prfB, Peptide chain release factor 2 in Yersinia pestis

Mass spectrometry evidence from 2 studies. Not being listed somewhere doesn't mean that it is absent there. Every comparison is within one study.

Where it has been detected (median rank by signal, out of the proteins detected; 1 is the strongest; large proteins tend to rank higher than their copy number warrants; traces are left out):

- cultured cells  no. 560 of 1600 (1 study)
- flea proventriculus (Yersinia pestis with Xenopsylla cheopis)  no. 670 of 1300 (1 study)

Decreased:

- hdfR deletion vs wild type, grown at 37 °C, in Yersinia pestis KIM10+ grown in LB broth at 37 °C to mid-exponential phase: 1.7x (n=5)